== Arabidopsis thaliana SKS1 (Monocopper oxidase-like protein SKS1) ==

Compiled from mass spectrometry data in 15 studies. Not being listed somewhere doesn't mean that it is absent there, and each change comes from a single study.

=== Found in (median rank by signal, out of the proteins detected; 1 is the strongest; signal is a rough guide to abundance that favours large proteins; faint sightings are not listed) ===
embryo: #680 of 1900 (1 study)
seed: #1600 of 7800 (1 study)
root: #2100 of 5700 (6 studies, 1400 to 2700)
seedling: #2900 of 5600 (2 studies, 2300 to 3500)
whole plant: #4500 of 8500 (2 studies, 4000 to 4900)

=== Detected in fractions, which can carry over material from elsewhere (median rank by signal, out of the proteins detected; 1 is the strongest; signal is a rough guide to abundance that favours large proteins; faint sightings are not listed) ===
cultured cells, clathrin-coated vesicles: #250 of 3400 (1 study)
root, plasma membrane: #500 of 4800 (1 study)

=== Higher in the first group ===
nitrogen starvation vs control with nitrogen — Arabidopsis thaliana Col-0 plants — 2.2-fold (n=4)
nitrogen starvation vs control with nitrogen, in atg5 knockout — Arabidopsis thaliana plants — 5.5-fold (n=4)
nitrogen starvation vs control with nitrogen, in atg7 knockout — Arabidopsis thaliana plants — 4.5-fold (n=4)
nitrogen starvation vs control with nitrogen, in atg8 nine-gene mutant — Arabidopsis thaliana plants — 4.3-fold (n=4)

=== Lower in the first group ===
10 mM KNO3 vs 1 mM KNO3, in Col-0 wild type — roots of 11-day-old Arabidopsis thaliana seedlings — 1.5-fold (n=4)
10 mM KNO3 vs 1 mM KNO3, in anac mutant — roots of 11-day-old Arabidopsis thaliana seedlings — 1.8-fold (n=3)
snap33-1 mutant vs wild type — 12-day-old Arabidopsis thaliana seedlings — 1.5-fold (n=3)
lon1-1 mutant vs wild type Col-0 — 8-day-old dark-grown seedlings of Arabidopsis thaliana — 1.6-fold (n=3)